GSTZ1 Maleylacetoacetate isomerase in Gallus gallus

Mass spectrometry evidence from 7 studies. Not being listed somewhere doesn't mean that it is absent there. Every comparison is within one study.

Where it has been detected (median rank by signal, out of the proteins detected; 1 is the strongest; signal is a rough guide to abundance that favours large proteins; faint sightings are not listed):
• liver [rank 200 of 3300 (2 studies, 190 to 220)]
• midbrain [rank 1300 of 5800 (1 study)]
• chondrogenic micromass culture [rank 2100 of 5900 (1 study)]
• brain [rank 2600 of 6300 (1 study)]
• DT40 cells [rank 3200 of 6100 (1 study)]

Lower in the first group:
• chondrogenic micromass cultures from chicken embryonic limb bud chondroprogenitor cells | day 15 vs day 1 of chondrogenic culture | 2-fold (n=3)
• chondrogenic micromass cultures from chicken embryonic limb bud chondroprogenitor cells | day 6 vs day 1 of chondrogenic culture | 2-fold (n=3)

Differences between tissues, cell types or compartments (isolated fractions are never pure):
• Gallus gallus embryo cells | migrasomes (trypsin) vs cell body | 1.8-fold higher (n=2)